**XPO7 – Exportin 7, Chlorocebus sabaeus**

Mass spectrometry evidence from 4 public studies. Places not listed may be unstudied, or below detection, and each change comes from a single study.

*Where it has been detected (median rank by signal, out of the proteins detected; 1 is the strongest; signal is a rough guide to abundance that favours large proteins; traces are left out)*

Vero E6 cells  no. 700 of 5100 (2 studies)
Vero E6 cells (Chlorocebus sabaeus with Severe acute respiratory syndrome coronavirus 2)  no. 1000 of 4400 (3 studies, 620 to 2500)
COS-7 cells  no. 2300 of 7900 (1 study)